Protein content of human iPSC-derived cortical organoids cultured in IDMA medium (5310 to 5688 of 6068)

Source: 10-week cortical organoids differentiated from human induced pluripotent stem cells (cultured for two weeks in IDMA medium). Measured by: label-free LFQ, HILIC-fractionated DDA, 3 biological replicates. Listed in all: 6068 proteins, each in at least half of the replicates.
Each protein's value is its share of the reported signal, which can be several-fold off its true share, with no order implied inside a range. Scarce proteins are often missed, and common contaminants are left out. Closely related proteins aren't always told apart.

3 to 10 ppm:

  A0A1W2PQD6 UDP-N-acetylglucosamine transporter
  AADAT
  ABCB10
  ABHD13
  ABHD17C
  ACTR6
  AJM1
  AKAP5
  AKAP8
  AMDHD2
  AMOT
  ANGEL2
  AP4S1
  APBB2
  ARHGEF10L
  ARHGEF6
  ARHGEF9
  ARL5B
  ATG101
  ATRNL1
  B3GALT6
  B3GAT1
  B4GALNT4
  B4GALT2
  BBS2
  BBS9
  BCAM
  BCAR3
  BCLAF3
  BDH1
  BET1
  BLOC1S5
  BMS1
  BRD1
  BTBD2
  BUD13
  BUD23
  C2orf72
  C6orf89
  C9orf72
  CA12
  CABLES2
  CACNA1A
  CACUL1
  CANT1
  CAV1
  CBLB
  CBLN2
  CBR4
  CCDC71L
  CDC27
  CDK2
  CDK2AP1
  CDKAL1
  CEMIP
  CENPB
  CEP135
  CFI
  CHCHD1
  CHKB
  CHRM3
  CHST11
  CNOT8
  COLGALT2
  COMMD7
  COX18
  CPEB3
  CPSF4
  CSNK1G2
  CSTPP1
  CTU1
  DCAF6
  DCP2
  DCUN1D3
  DDX25
  DDX54
  DDX56
  DENND11
  DHRS1
  DHRS13
  DHX35
  DLGAP3
  DNAJB12
  DNAJB4
  DNAJC16
  DNAL1
  DNASE2
  DNMT3A
  DOCK1
  DOCK11
  DPH6
  DTNBP1
  DYM
  EDEM3
  EEF1AKMT2
  EFCAB7
  EML2
  ENTPD3
  EPHB4
  EPS15
  ERBIN
  ERCC1
  ERCC4
  EXOSC1
  EXOSC2
  F8A1
  FADS3
  FAH
  FAM8A1
  FBXO11
  FHL3
  FLCN
  FNTB
  FSTL1
  FUT11
  FZD7
  GABRA4
  GALNT11
  GCC1
  GCHFR
  GFRA2
  GLE1
  GLT8D1
  GNB1L
  GNG8
  GNL2
  GOLGA1
  GOLPH3L
  GRIN1
  GRK3
  GRPEL2
  GTF2H2C/GTF2H2
  GTF2H3
  GTF2H4
  HMBS
  HMGCR
  HOOK2
  HSCB
  IFT140
  IFT81
  IKBKB
  INIP
  INTS1
  INTS13
  IPO4
  IQCB1
  ITGA7
  ITPR1
  JAK1
  KCNA6
  KCTD10
  KCTD3
  KIAA1143
  KIF13B
  KIRREL3
  KLHL25
  KLHL9
  KTI12
  L3HYPDH
  LACTB2
  LDAF1
  LGALS8
  LIG1
  LIMS1
  LPIN1
  LRFN1
  LRFN4
  LRIG1
  LRRC17
  LRRC49
  LRRC73
  LRRN1
  LRRTM4
  LYRM1
  MAP2K3
  MAP3K2
  MAPK10
  MAPKAPK2
  MAPKAPK5
  MBLAC1
  MDGA1
  MED28
  MED30
  MEGF10
  METTL5
  MGAT2
  MIEF1
  MINPP1
  MKRN2
  MMTAG2
  MOB3A
  MPDU1
  MRM3
  MRPL34
  MSH3
  MSL1
  MSTO1
  MTA3
  MTNAP1
  MTX3
  MYCBP
  MYO1E
  MYO9A
  MYORG
  NCAPD2
  NCAPH
  NCBP2AS2
  NCKIPSD
  NDFIP1
  NDN
  NEK1
  NMNAT1
  NOL10
  NRBF2
  NTN1
  NTRK3
  PALS1
  PANK1
  PARD6B
  PAX6
  PBK
  PCDH7
  PCDHGC3
  PCDHGC4
  PCGF2
  PDLIM4
  PDLIM5
  PDZD4
  PEX1
  PFKFB4
  PHACTR4
  PHF1
  PHF10
  PHF3
  PIAS2
  PKIA
  PLCB4
  PLPP6
  PNISR
  PNMA1
  POGK
  POGLUT3
  POLA2
  POLR2L
  POLR3B
  PPFIBP1
  PPHLN1
  PPM1J
  PPP1CB
  PPP1R12B
  PPP2R2C
  PRAG1
  PRIM1
  PRKCZ
  PRKD2
  PRKRIP1
  PRR12
  PTOV1
  PTPMT1
  PTS
  PXK
  RAB15
  RAB39A
  RADIL
  RAI1
  RASAL1
  RBCK1
  RBKS
  RBM27
  RC3H1
  RFC1
  RFT1
  RFTN2
  RGS19
  RGS6
  RIC8B
  RIOK1
  RIOK3
  RMND5A
  RNASEH2B
  RNF141
  RNF170
  RNF5
  RRAS
  RRS1
  RSRC1
  SDE2
  SEC22A
  SEMA6D
  SH2D5
  SHANK1
  SHARPIN
  SIRT6
  SLC12A9
  SLC25A19
  SLC25A29
  SLC25A42
  SLC30A7
  SLC35F6
  SLC43A2
  SLC6A6
  SLC7A1
  SLC7A14
  SLC9A7
  SLITRK1
  SMC1B
  SMG7
  SMIM8
  SMPD1
  SNTA1
  SNX11
  SNX29
  SOBP
  SOSTDC1
  SOX9
  SPATA20
  SPATA33
  SPATS2L
  SPECC1
  ST6GALNAC5
  STARD3
  STK25
  STX10
  SUFU
  SVOP
  SYVN1
  TAF1
  TANGO6
  TATDN3
  TBC1D22B
  TIMP2
  TIMP3
  TLL1
  TMEM120B
  TMEM126B
  TMEM151A
  TMEM181
  TMEM63C
  TRAF7
  TRAM1
  TRAPPC14
  TRIM26
  TRIP4
  TRMT2A
  TRNAU1AP
  TUT7
  UBE3B
  UNC45A
  UQCC1
  URGCP
  USE1
  UTP11
  UTP14A
  UTP6
  UTRN
  VCPKMT
  VEGFA
  VEZF1
  VMA21
  VPS72
  WARS2
  WASHC3
  WDR45
  WDR59
  WDR74
  WDR89
  WDSUB1
  WNT7A
  XKR7
  ZBTB20
  ZFP37
  ZFP62
  ZFP64
  ZFTA
  ZNF280C
  ZNF48
  ZNF622
  ZNF687
  ZNF768